# eda KHG/KDPG aldolase, Yersinia pestis

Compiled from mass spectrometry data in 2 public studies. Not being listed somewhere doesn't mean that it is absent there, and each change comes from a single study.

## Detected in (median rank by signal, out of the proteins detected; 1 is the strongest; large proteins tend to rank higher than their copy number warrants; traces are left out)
flea proventriculus (Yersinia pestis with Xenopsylla cheopis): #440 of 1300 (1 study)
cultured cells: #580 of 1600 (1 study)

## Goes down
hdfR deletion vs wild type, grown at 37 °C — Yersinia pestis KIM10+ grown in LB broth at 37 °C to mid-exponential phase — 1.7× (n=5)